**Drosophila melanogaster Dmel\CG5577 GH10306p [Q8SXC0]**

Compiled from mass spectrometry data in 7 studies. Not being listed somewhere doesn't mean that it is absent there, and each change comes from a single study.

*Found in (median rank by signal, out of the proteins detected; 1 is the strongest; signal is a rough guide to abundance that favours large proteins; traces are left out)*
* larva  rank 2000 of 5100 (2 studies, 710 to 3300)
* head  rank 2400 of 5300 (3 studies, 2400 to 3200)
* prepupa  rank 3900 of 6900 (1 study)

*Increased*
* P. entomophila infection (6 h) vs uninfected, in dissected guts of adult male Drosophila melanogaster: 1.7-fold (n=5)
* P. entomophila infection (16 h) vs uninfected, in dissected guts of adult male Drosophila melanogaster: 2.2-fold (n=5)
* P. entomophila infection (16 h) vs uninfected, in dissected guts of adult female Drosophila melanogaster: 2.3-fold (n=5)

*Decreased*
* POLγ exonuclease-deficient mtDNA mutator vs tamas wild-type control, in fat body of third instar Drosophila melanogaster larvae: 1.6-fold (n=4)

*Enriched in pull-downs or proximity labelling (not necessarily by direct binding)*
* cytosolic V5-TurboID vs lacZ without TurboID, in NeutrAvidin pull-downs of biotinylated proteins from fat body of Drosophila melanogaster larvae 6 h after wing imaginal disc ablation: quantified only in cytosolic V5-TurboID (n=3)